**Berberine bridge enzyme-like 22 (FAD-OXR), Arabidopsis thaliana [Q9SUC6]**

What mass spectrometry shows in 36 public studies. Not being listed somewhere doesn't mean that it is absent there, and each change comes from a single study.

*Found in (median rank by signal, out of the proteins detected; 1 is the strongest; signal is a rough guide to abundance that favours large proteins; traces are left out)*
- root — rank 740 of 5700 (6 studies, 140 to 1300)
- seed — rank 960 of 7800 (1 study)
- leaf trichomes — rank 370 of 940 (1 study)
- shoot — rank 1800 of 6100 (2 studies, 1200 to 2400)
- leaf — rank 1700 of 4000 (2 studies, 1300 to 2000)
- leaf epidermis (Arabidopsis thaliana with Fusarium graminearum) — rank 1600 of 3600 (1 study)
- whole plant — rank 1900 of 4800 (4 studies, 920 to 3600)
- seedling — rank 2100 of 5100 (10 studies, middle half 1900 to 2300)
- dry seed — rank 1600 of 2800 (1 study)
- leaf epidermis — rank 1900 of 3700 (1 study)
- seedling (Arabidopsis thaliana with Actinacidiphila bryophytorum) — rank 1600 of 2400 (1 study)
- cultured cells — rank 2300 of 3500 (1 study)

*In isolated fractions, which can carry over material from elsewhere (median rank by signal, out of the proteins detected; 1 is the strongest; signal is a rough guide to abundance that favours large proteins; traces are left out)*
- leaf apoplast, apoplastic fluid (Arabidopsis thaliana with Albugo candida) — rank 150 of 2000 (1 study)
- leaf apoplast, apoplastic fluid (Arabidopsis thaliana with Albugo laibachii) — rank 150 of 2000 (1 study)
- leaf, apoplastic fluid — rank 130 of 1300 (1 study)
- leaf apoplast, apoplastic fluid — rank 150 of 1400 (2 studies, 94 to 200)
- seed, monosomes — rank 660 of 6300 (1 study)
- rosette, apoplast — rank 240 of 820 (1 study)
- seed, polysomes — rank 790 of 5300 (1 study)
- root, plasma membrane — rank 1100 of 4800 (1 study)

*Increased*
- phosphate vs phosphate-starved, in Arabidopsis thaliana suspension cell cultures: 2.2-fold (n=4)
- phosphate vs phosphite, in Arabidopsis thaliana suspension cell cultures: 2.8-fold (n=4)
- Cvi-0 vs Col-0, imbibed seeds, monosomal fraction, in seeds of Arabidopsis thaliana accession Cvi-0 vs seeds of Arabidopsis thaliana accession Col-0: 8.7-fold (n=3)
- Cvi-0 vs Col-0, imbibed seeds, polysomal fraction, in seeds of Arabidopsis thaliana accession Cvi-0 vs seeds of Arabidopsis thaliana accession Col-0: 4.4-fold (n=3)
- var1-1 mutant vs wild type, under cold stress at 12 °C, in whole Arabidopsis thaliana plants: 2.4-fold (n=3)
- nitrogen starvation vs control with nitrogen, in Arabidopsis thaliana Col-0 plants: 5-fold (n=4)
- nitrogen starvation vs control with nitrogen, in atg5 knockout, in Arabidopsis thaliana plants: 4.3-fold (n=4)
- nitrogen starvation vs control with nitrogen, in atg7 knockout, in Arabidopsis thaliana plants: 3.8-fold (n=4)
- nitrogen starvation vs control with nitrogen, in atg8 nine-gene mutant, in Arabidopsis thaliana plants: 3.2-fold (n=4)

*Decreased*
- 10 mM KNO3 vs 1 mM KNO3, in anac mutant, in roots of 11-day-old Arabidopsis thaliana seedlings: 1.7-fold (n=3)
- imbibed (48 h) vs after-ripened seeds, monosomal fraction, in seeds of Arabidopsis thaliana accession Col-0: 6-fold (n=3)
- imbibed (48 h) vs freshly harvested seeds, polysomal fraction, in seeds of Arabidopsis thaliana accession Col-0: 3.2-fold (n=3)

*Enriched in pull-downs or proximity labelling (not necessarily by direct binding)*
- ACINUS-TurboID vs TurboID-YFP control, in streptavidin pull-downs from 10-day-old Arabidopsis thaliana seedlings: quantified only in ACINUS-TurboID (n=3)
- ACINUSΔRSB-TurboID vs TurboID-YFP control, in streptavidin pull-downs from 10-day-old Arabidopsis thaliana seedlings: quantified only in ACINUS ΔRSB-TurboID (n=3)
- AHA-labelled click enrichment vs no-AHA control, in click-enriched newly synthesized proteins from Arabidopsis thaliana seedlings: 3.5-fold (n=4)

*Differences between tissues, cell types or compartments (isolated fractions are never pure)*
- purified trichomes vs trichome-depleted leaf, in Arabidopsis thaliana: quantified only in Purified trichomes (n=4)